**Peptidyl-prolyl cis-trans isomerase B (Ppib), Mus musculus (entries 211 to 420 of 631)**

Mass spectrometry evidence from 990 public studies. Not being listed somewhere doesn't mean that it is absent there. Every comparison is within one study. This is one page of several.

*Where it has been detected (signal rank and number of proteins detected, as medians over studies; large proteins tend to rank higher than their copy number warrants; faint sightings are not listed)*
cecum [#320 of 4200 (1 study)]
kidney tubules [#390 of 6100 (2 studies, 370 to 400)]
testis [#340 of 4800 (10 studies, middle half 200 to 460)]
adipose tissue [#400 of 6500 (1 study)]
thalamus [#470 of 8800 (1 study)]
neural retina [#400 of 6200 (2 studies, 250 to 540)]
type II pneumocytes [#200 of 1600 (1 study)]
blood progenitor cells [#460 of 8300 (1 study)]
Pfa1 embryonic fibroblasts [#220 of 1900 (1 study)]
sciatic nerve [#380 of 5500 (6 studies, 180 to 660)]
mIMCD-3 cells [#370 of 5100 (2 studies, 230 to 510)]
full-grown oocytes [#290 of 3200 (2 studies, 100 to 490)]
MII oocytes [#320 of 3800 (4 studies, 220 to 430)]
mammary tumor cells [#270 of 2800 (2 studies, 47 to 500)]
osteoclasts [#300 of 3400 (1 study)]
podocytes [#390 of 5500 (2 studies, 360 to 410)]
cortical neurons [#370 of 4900 (9 studies, middle half 160 to 400)]
saliva [#280 of 2700 (1 study)]
muscle-tendon junction [#310 of 3400 (1 study)]
NIH-3T3 cells [#350 of 4300 (9 studies, middle half 200 to 410)]
colon crypt stem cells [#220 of 1600 (1 study)]
embryonic stem cells [#380 of 4900 (26 studies, middle half 290 to 440)]
skeletal muscle endothelial cells [#160 of 810 (1 study)]
visceral adipose tissue [#440 of 6300 (2 studies, 170 to 710)]
2-cell embryo [#240 of 1800 (2 studies, 170 to 310)]
kidney [#390 of 4800 (28 studies, middle half 280 to 490)]
CT26 cells [#260 of 2100 (1 study)]
subcutaneous adipose tissue [#440 of 6200 (2 studies, 200 to 680)]
gastruloids [#400 of 5000 (1 study)]
1-cell embryo [#260 of 2000 (2 studies, 180 to 330)]
muscle [#340 of 3500 (2 studies, 200 to 480)]
LSK hematopoietic stem and progenitor cells [#230 of 1500 (1 study)]
Ba/F3 cells [#410 of 4900 (3 studies, 240 to 480)]
peripheral nerve [#320 of 2900 (1 study)]
oocytes [#260 of 2000 (9 studies, middle half 210 to 270)]
mesangial cells [#350 of 3500 (1 study)]
bEnd.3 cells [#430 of 5300 (2 studies, 280 to 590)]
NSC-34 cells [#490 of 6300 (1 study)]
4-cell embryo [#260 of 1700 (4 studies, 170 to 280)]
MPC3 cells [#310 of 2500 (1 study)]
Hoxb8-derived neutrophils [#390 of 3900 (1 study)]
neural progenitor cells [#300 of 2400 (3 studies, 280 to 960)]
abscess interface (Mus musculus with Staphylococcus aureus) [#300 of 2200 (1 study)]
primary neurons [#450 of 5000 (2 studies, 330 to 570)]
pre-B cells [#360 of 3000 (2 studies, 280 to 440)]
heart endothelial cells [#190 of 820 (1 study)]
hematopoietic stem cells [#260 of 1500 (3 studies, 93 to 380)]
brainstem [#460 of 5000 (2 studies, 190 to 740)]
neural stem cells [#400 of 3600 (4 studies, 220 to 600)]
cornea [#210 of 1000 (2 studies, 180 to 240)]
left atrium [#490 of 5300 (2 studies, 320 to 660)]
spleen T cells [#390 of 3300 (1 study)]
cerebellum [#420 of 3600 (11 studies, middle half 280 to 570)]
bronchoalveolar lavage fluid [#310 of 1900 (2 studies, 240 to 390)]
ileum [#290 of 1600 (3 studies, 130 to 320)]
right atrium [#540 of 5500 (2 studies, 330 to 750)]
preCFU-E bone marrow progenitors [#480 of 4400 (1 study)]
glomerular endothelial cells [#460 of 4000 (1 study)]
bone marrow pro/pre-B cells [#470 of 4200 (1 study)]
preMegE bone marrow progenitors [#480 of 4200 (1 study)]
kidney medullary cells [#490 of 4200 (1 study)]
cecal submucosal edema [#350 of 2100 (1 study)]
cerebral microvessels [#370 of 2300 (1 study)]
CGR8 cells [#600 of 6000 (1 study)]
cortico-hippocampal neurons [#480 of 3800 (1 study)]
right ventricle [#540 of 4800 (4 studies, 410 to 830)]
C2C12 myoblasts [#330 of 1700 (1 study)]
bone marrow myeloid cells [#140 of 300 (1 study)]
diaphragm [#640 of 6100 (1 study)]
retinal progenitor cells [#560 of 4700 (1 study)]
kidney abscess (Mus musculus with Staphylococcus aureus) [#380 of 2100 (1 study)]
LLC cells [#610 of 5500 (1 study)]
AML cells [#620 of 5600 (1 study)]
amniotic fluid [#190 of 530 (1 study)]
blastocyst [#530 of 4200 (5 studies, 390 to 740)]
colon tuft cells [#240 of 830 (1 study)]
cardiomyocytes [#350 of 1800 (3 studies, 340 to 740)]
liver endothelial cells [#530 of 4100 (1 study)]
8-cell embryo [#370 of 1900 (4 studies, 210 to 590)]
urine [#300 of 1300 (2 studies, 280 to 330)]
cornea (Mus musculus with Homo sapiens) [#240 of 830 (1 study)]
naive CD8+ T cells [#580 of 4700 (2 studies, 440 to 730)]
left ventricle [#590 of 4700 (6 studies, 440 to 840)]
morula [#430 of 2400 (4 studies, 350 to 580)]
cortical neurons (Mus musculus with West Nile virus) [#610 of 4800 (1 study)]
extensor digitorum longus muscle [#510 of 3400 (2 studies, 490 to 530)]
brown adipose tissue [#550 of 3800 (12 studies, middle half 470 to 680)]
embryonic heart ventricle [#200 of 500 (1 study)]
intestinal juice [#170 of 360 (1 study)]
flexor digitorum brevis muscle [#380 of 1700 (1 study)]
ML-1 cells [#790 of 7000 (1 study)]
spinal cord [#540 of 3300 (5 studies, 190 to 990)]
aortic arch [#390 of 1700 (3 studies, 210 to 460)]
pancreatic ductal adenocarcinoma xenograft (Homo sapiens with Mus musculus) [#500 of 2800 (1 study)]
naive CD4+ T cells [#570 of 3500 (4 studies, 510 to 1100)]
kidney cortex [#400 of 1700 (2 studies, 390 to 410)]
hippocampal CA pyramidal cell layer [#600 of 3800 (1 study)]
suprachiasmatic nucleus [#380 of 1500 (1 study)]
oocytes and preimplantation embryos [#510 of 2600 (1 study)]
muscle satellite cells [#520 of 2700 (1 study)]
dentate gyrus granule cell layer [#630 of 3700 (1 study)]
prefrontal cortex [#780 of 5600 (4 studies, 600 to 1100)]
embryo head [#900 of 7400 (1 study)]
hippocampus [#680 of 4200 (44 studies, middle half 480 to 950)]
immortalized macrophages [#620 of 3400 (2 studies, 220 to 1000)]
Purkinje cells [#540 of 2600 (1 study)]
retina [#590 of 3100 (15 studies, middle half 440 to 730)]
forebrain [#740 of 4700 (2 studies, 270 to 1200)]
skeletal muscle [#620 of 3200 (16 studies, middle half 340 to 860)]
frontal cortex [#800 of 5400 (2 studies, 510 to 1100)]
heart [#640 of 3400 (38 studies, middle half 480 to 820)]
bone marrow stromal cells [#320 of 800 (1 study)]
cerebral cortex [#760 of 4500 (15 studies, middle half 530 to 960)]
quadriceps muscle [#640 of 3100 (3 studies, 640 to 890)]
intestinal crypt (Paneth cell-enriched) [#360 of 1000 (1 study)]
synovial fluid [#510 of 2000 (1 study)]
RIL-175 cells [#510 of 1900 (1 study)]
cerebrospinal fluid [#520 of 1800 (5 studies, 330 to 700)]
brain [#840 of 4700 (44 studies, middle half 550 to 1100)]
blood plasma [#510 of 1700 (2 studies, 490 to 530)]
striatum [#870 of 4900 (10 studies, middle half 720 to 1100)]
intestinal crypts [#780 of 3800 (2 studies, 370 to 1200)]
activated CD4+ T cells [#890 of 4600 (2 studies, 870 to 900)]
gonadal white adipose tissue [#420 of 1000 (1 study)]
soleus muscle [#860 of 4200 (7 studies, 560 to 1800)]
lens fiber cells [#650 of 2300 (1 study)]
heart left ventricle [#730 of 2900 (7 studies, 260 to 1000)]
iKras PDAC cells [#970 of 5100 (1 study)]
middle cerebral artery [#450 of 1100 (1 study)]
tibialis anterior muscle [#610 of 1900 (4 studies, 330 to 940)]
gastrocnemius muscle [#770 of 3100 (6 studies, 590 to 860)]
medial prefrontal cortex [#700 of 2400 (1 study)]
cortex [#830 of 3400 (4 studies, 330 to 1400)]
induced regulatory T cells [#880 of 3800 (1 study)]
cochlea [#520 of 1300 (1 study)]
corpus callosum [#1000 of 5100 (2 studies, 800 to 1300)]
renal proximal tubule cells [#660 of 2000 (1 study)]
lung tumor-derived cells [#620 of 1800 (1 study)]
small mesenteric artery [#480 of 1100 (1 study)]
olfactory bulb [#890 of 3600 (3 studies, 430 to 2100)]
rod photoreceptors [#500 of 1100 (1 study)]
skeletal muscle fibers [#640 of 1700 (2 studies, 500 to 780)]
feces (microbial community with Mus musculus) [#440 of 750 (1 study)]
ventral tegmental area [#930 of 3200 (1 study)]
mammary xenograft tumor (Homo sapiens with Mus musculus) [#1500 of 8100 (1 study)]
nucleus accumbens [#1000 of 3600 (2 studies, 790 to 1300)]
hypothalamus [#1200 of 5000 (8 studies, middle half 890 to 1300)]
cone photoreceptors [#590 of 1100 (1 study)]
motor cortex [#840 of 2100 (1 study)]
dentate gyrus [#1200 of 3800 (2 studies, 1000 to 1300)]
intestinal smooth muscle [#590 of 960 (1 study)]
Renca cells [#590 of 920 (1 study)]
triceps brachii muscle [#870 of 2000 (1 study)]
splenic CD4+ T cells [#840 of 1700 (1 study)]
reticulocytes [#970 of 2000 (1 study)]
medial forebrain bundle [#950 of 1500 (1 study)]
ventral mesencephalon [#960 of 1500 (1 study)]
cardiac endothelial cells [#1300 of 2100 (1 study)]
heart infarct border zone [#1500 of 2900 (1 study)]
rectus femoris muscle [#1700 of 2700 (1 study)]
hippocampal graft (Homo sapiens with Mus musculus) [#3500 of 7600 (1 study)]

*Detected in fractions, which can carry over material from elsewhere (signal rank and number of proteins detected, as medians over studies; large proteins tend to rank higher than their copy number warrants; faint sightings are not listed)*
brain microvessels, microvascular fragments [#20 of 9100 (1 study)]
keratinocytes, culture medium [#5 of 330 (1 study)]
bone marrow, membranes [#41 of 8500 (1 study)]
pancreatic cancer cells, culture medium [#36 of 2800 (1 study)]
small intestinal epithelial cells, membranes [#60 of 6400 (1 study)]
splenic dendritic cells, intracellular compartment [#32 of 1500 (1 study)]
embryonic fibroblasts, culture medium [#41 of 2300 (2 studies, 40 to 42)]
brain endothelial cells, culture medium [#41 of 2000 (1 study)]
mesothelial cells, membranes [#75 of 6000 (1 study)]
hepatic stellate cells, membranes [#61 of 3900 (1 study)]
embryonic fibroblasts, chromatin gradient fraction 4 [#44 of 1900 (1 study)]
primary hepatocytes, culture medium [#56 of 2900 (1 study)]
Neuro-2a cells, insoluble fraction [#34 of 800 (1 study)]
pancreas, soluble fraction [#86 of 4000 (1 study)]
9091 pancreatic cancer cells, culture medium [#72 of 2700 (1 study)]
pancreatic cancer cell lines, culture medium [#43 of 650 (1 study)]
cortical cultures, culture medium [#89 of 2500 (1 study)]
reprogrammed hepatocytes, culture medium [#75 of 1700 (1 study)]
embryonic fibroblasts, chromatin gradient fraction 3 [#59 of 990 (1 study)]
brown adipocytes, mitochondria [#110 of 3200 (1 study)]
lung, extracellular vesicles [#98 of 2600 (1 study)]
cortical cultures, culture medium (Mus musculus with Human alphaherpesvirus 1) [#97 of 2600 (1 study)]
placenta, extracellular vesicles [#68 of 1200 (1 study)]
spleen macrophages, culture medium [#36 of 280 (1 study)]
blood plasma, extracellular vesicles [#89 of 1500 (1 study)]
GT1-7 cells, light organelle pellet [#140 of 3500 (1 study)]
8661 pancreatic cancer cells, culture medium [#120 of 2600 (1 study)]
brain, synaptic vesicles [#130 of 3100 (1 study)]
dental epithelium, nucleus [#110 of 2000 (1 study)]
embryonic stem cells, nuclear extract [#140 of 3200 (2 studies, 97 to 190)]
embryonic fibroblasts, chromatin gradient fraction 5 [#61 of 570 (1 study)]
C2C12 cells, cytoplasm [#210 of 6900 (1 study)]
bone marrow neutrophils, neutrophil extracellular traps (Mus musculus with SFTS virus) [#180 of 4200 (1 study)]
liver, mitochondria [#130 of 2000 (7 studies, 68 to 300)]
bone marrow-derived macrophages, phagosomes [#130 of 2100 (1 study)]
embryonic fibroblasts, membranes [#180 of 3700 (1 study)]
B16-F10 cells, protein aggregates [#110 of 1400 (1 study)]
hepatic stellate cells, cytosol [#170 of 3100 (1 study)]
small intestinal epithelial cells, cytosol [#210 of 4900 (1 study)]
heart, decellularized extracellular matrix [#160 of 2600 (1 study)]
pancreas, extracellular matrix-enriched fraction [#110 of 1200 (1 study)]
cortical neuron soma, soma [#240 of 5800 (1 study)]
Neuro-2a cells, soluble fraction [#110 of 1300 (1 study)]
gonadal white adipocytes, culture medium [#260 of 6900 (1 study)]
blood serum, depleted of abundant proteins [#130 of 1700 (2 studies, 110 to 150)]
pachytene/diplotene/diakinesis spermatocytes, chromatin [#140 of 2000 (1 study)]
cerebellar neurons, axons [#110 of 1100 (1 study)]
primary hepatocytes, insoluble fraction [#150 of 2200 (1 study)]
stem cells, chromatin [#220 of 4300 (1 study)]